## PAN1, Actin cytoskeleton-regulatory complex protein PAN1 in Saccharomyces cerevisiae

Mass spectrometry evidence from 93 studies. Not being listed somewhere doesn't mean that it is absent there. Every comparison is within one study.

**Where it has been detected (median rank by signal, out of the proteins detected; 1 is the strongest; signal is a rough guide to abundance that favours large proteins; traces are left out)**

- colonies; no. 660 of 2500 (1 study)
- cultured cells; no. 760 of 3000 (83 studies, middle half 470 to 940)
- meiotic cells; no. 770 of 2600 (1 study)

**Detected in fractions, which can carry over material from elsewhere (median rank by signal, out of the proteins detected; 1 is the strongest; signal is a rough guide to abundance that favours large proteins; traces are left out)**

- cultured cells, crude membranes; no. 92 of 3500 (1 study)
- cultured cells, ER membranes, Rtn1 immunoisolation; no. 260 of 1600 (1 study)
- cultured cells, soluble fraction; no. 520 of 2700 (2 studies, 510 to 520)
- cultured cells, insoluble fraction; no. 640 of 3000 (2 studies, 480 to 800)
- cultured cells, nucleus; no. 720 of 3300 (1 study)
- cultured cells, carbonate-washed membranes; no. 750 of 2900 (1 study)

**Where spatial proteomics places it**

- actin-associated; yeast cells
- actin cytoskeleton; yeast cells

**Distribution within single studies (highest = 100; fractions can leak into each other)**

- fractions of cultured cells: ER membranes, Rtn1 immunoisolation 100, crude membranes 83, whole 58, carbonate-washed membranes 20
- fractions of cultured cells: 50 kDa filter retentate 100, 100 kDa filter retentate 62, 30 kDa filter retentate 48

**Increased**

- nitrogen limitation (C/N 30) vs carbon limitation, in Saccharomyces cerevisiae chemostat cultures at dilution rate 0.2 per hour: 1.9× (n=2)
- nitrogen limitation (C/N 50) vs carbon limitation, in Saccharomyces cerevisiae chemostat cultures at dilution rate 0.2 per hour: 2.4× (n=2)
- nitrogen limitation (C/N 115) vs carbon limitation, in Saccharomyces cerevisiae chemostat cultures at dilution rate 0.2 per hour: 2.3× (n=2)
- 37 °C for 60 min vs 25 °C, wild type, in Saccharomyces cerevisiae cells: 2× (n=3)

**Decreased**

- Hsf1 depletion with Msn2/Msn4 deletion vs wild type, at 37 °C for 60 min, in Saccharomyces cerevisiae cells: 1.7× (n=3)
- Hsf1 depletion with Msn2/Msn4 deletion vs control strain, at 37 °C for 30 min, in Saccharomyces cerevisiae anchor-away strain cells: 1.5× (n=3)

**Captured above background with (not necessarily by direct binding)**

- eGFP-Atg8 pull-down vs untagged control, in anti-GFP pull-downs from rapamycin-treated Saccharomyces cerevisiae cells: 63× (n=4)
- EWS::FLI1-expressing cells vs empty plasmid cells, anti-EWSR1 pull-down, in anti-EWSR1 immunoprecipitates from Saccharomyces cerevisiae cells: 3.2× (n=3)

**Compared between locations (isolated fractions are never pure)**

- pellet vs supernatant fraction, unstressed, in high-speed sedimentation fractions of cross-linked lysate of Saccharomyces cerevisiae cells expressing Myc-tagged Tpk3: 2.2× higher (n=3)
- Elo3-isolated ER membranes vs whole cell lysate, in Saccharomyces cerevisiae cells expressing Elo3 bait grown in SCD complete medium: 2.6× lower (n=3)
- Rtn1-isolated ER membranes vs whole cell lysate, in Saccharomyces cerevisiae cells expressing Rtn1 bait grown in SCD complete medium: 3× lower (n=3)

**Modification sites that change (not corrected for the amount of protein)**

- S1003 phosphorylation (P32521): nocodazole mitotic arrest (90 min) vs early S-phase (30 min) after release from G1, in W303 Saccharomyces cerevisiae cells synchronized in G1 with alpha factor and released: 1.6× lower (n=3)
- S1003 phosphorylation (P32521): PKA inhibitor vs untreated, in exponential growth, in Saccharomyces cerevisiae cells grown in SD medium: 2.7× higher (n=3)
- S1003 phosphorylation (P32521): heat shock vs exponential growth, both untreated, in Saccharomyces cerevisiae cells grown in SD medium: 2.9× higher (n=3)
- S1003 phosphorylation (P32521): nitrogen starvation vs exponential growth, wild type, in Saccharomyces cerevisiae wild-type cells grown in synthetic dextrose complete medium: 1.6× higher (n=6)
- S1003 phosphorylation (P32521): starvation vs exponential growth, in Saccharomyces cerevisiae BY4741 cells: 2.9× higher (n=2)
- S1049 phosphorylation (P32521): nitrogen starvation vs exponential growth, wild type, in Saccharomyces cerevisiae wild-type cells grown in synthetic dextrose complete medium: 1.9× higher (n=6)
- S1219 phosphorylation (P32521): rapamycin for 1 h vs untreated, in npr1 deletion cells, in Saccharomyces cerevisiae cells grown in synthetic dextrose complete medium: 1.6× lower (n=3)
- S1253 phosphorylation (P32521): 8 days of starvation vs exponential growth, both untreated, in Saccharomyces cerevisiae cells grown in SD medium: 3.2× higher (n=3)
- S1253 phosphorylation (P32521): starvation vs exponential growth, in Saccharomyces cerevisiae BY4741 cells: 12× higher (n=2)
- S1281 phosphorylation (P32521): starvation vs exponential growth, in Saccharomyces cerevisiae BY4741 cells: 2.1× lower (n=2)
- S717 phosphorylation (P32521): rapamycin for 1 h vs untreated, in npr1 deletion cells, in Saccharomyces cerevisiae cells grown in synthetic dextrose complete medium: 4.3× lower (n=3)
- S717 phosphorylation (P32521): nitrogen starvation vs exponential growth, wild type, in Saccharomyces cerevisiae wild-type cells grown in synthetic dextrose complete medium: 2.8× lower (n=6)
- S744 phosphorylation (P32521): rapamycin for 1 h vs untreated, in npr1 deletion cells, in Saccharomyces cerevisiae cells grown in synthetic dextrose complete medium: 1.5× higher (n=3)
- S748 phosphorylation (P32521): rim15 deletion vs wild type, both treated with rapamycin for 1 h, in Saccharomyces cerevisiae cells grown in synthetic dextrose complete medium: 3.1× lower (n=3)
- S748 phosphorylation (P32521): nitrogen starvation vs exponential growth, wild type, in Saccharomyces cerevisiae wild-type cells grown in synthetic dextrose complete medium: 1.8× lower (n=6)
- S748 phosphorylation (P32521): starvation vs exponential growth, in Saccharomyces cerevisiae BY4741 cells: 8.5× lower (n=2)
- S753 phosphorylation (P32521): 8 days of starvation vs exponential growth, both untreated, in Saccharomyces cerevisiae cells grown in SD medium: quantified only in day 8 untreated (n=3)
- S753 phosphorylation (P32521): nitrogen starvation vs exponential growth, wild type, in Saccharomyces cerevisiae wild-type cells grown in synthetic dextrose complete medium: 1.7× lower (n=6)
- S757 phosphorylation (P32521): starvation vs exponential growth, in Saccharomyces cerevisiae BY4741 cells: 36× higher (n=2)
- S759 phosphorylation (P32521): starvation vs exponential growth, in Saccharomyces cerevisiae BY4741 cells: 2.1× higher (n=2)
- S938 phosphorylation (P32521): nitrogen starvation vs exponential growth, wild type, in Saccharomyces cerevisiae wild-type cells grown in synthetic dextrose complete medium: 2.4× lower (n=6)
- S991 phosphorylation (P32521): 8 days of starvation vs exponential growth, both untreated, in Saccharomyces cerevisiae cells grown in SD medium: quantified only in day 8 untreated (n=3)
- S991 phosphorylation (P32521): nitrogen starvation vs exponential growth, wild type, in Saccharomyces cerevisiae wild-type cells grown in synthetic dextrose complete medium: 2.6× higher (n=6)
- S991 and/or T995 phosphorylation (P32521): starvation vs exponential growth, in Saccharomyces cerevisiae BY4741 cells: 7.4× higher (n=2)
- T1072 phosphorylation (P32521): rapamycin for 1 h vs untreated, in npr1 deletion cells, in Saccharomyces cerevisiae cells grown in synthetic dextrose complete medium: 2× higher (n=3)
- T1225 phosphorylation (P32521): nitrogen starvation vs exponential growth, wild type, in Saccharomyces cerevisiae wild-type cells grown in synthetic dextrose complete medium: 2× lower (n=6)
- T1256 phosphorylation (P32521): rapamycin for 1 h vs untreated, in npr1 deletion cells, in Saccharomyces cerevisiae cells grown in synthetic dextrose complete medium: 1.7× higher (n=3)
- T1321 phosphorylation (P32521): nitrogen starvation vs exponential growth, wild type, in Saccharomyces cerevisiae wild-type cells grown in synthetic dextrose complete medium: 4× higher (n=6)
- T570 phosphorylation (P32521): 8 days of starvation vs exponential growth, both untreated, in Saccharomyces cerevisiae cells grown in SD medium: 3.9× higher (n=3)
- T944 phosphorylation (P32521): nitrogen starvation vs exponential growth, wild type, in Saccharomyces cerevisiae wild-type cells grown in synthetic dextrose complete medium: 1.6× lower (n=6)
- T993 phosphorylation (P32521): rapamycin for 1 h vs untreated, in npr1 deletion cells, in Saccharomyces cerevisiae cells grown in synthetic dextrose complete medium: 2.2× higher (n=3)
- T993 phosphorylation (P32521): 8 days of starvation vs exponential growth, both untreated, in Saccharomyces cerevisiae cells grown in SD medium: 25× higher (n=3)
- T993 phosphorylation (P32521): nitrogen starvation vs exponential growth, wild type, in Saccharomyces cerevisiae wild-type cells grown in synthetic dextrose complete medium: 1.7× higher (n=6)
- T995 phosphorylation (P32521): nitrogen starvation vs exponential growth, wild type, in Saccharomyces cerevisiae wild-type cells grown in synthetic dextrose complete medium: 2.4× higher (n=6)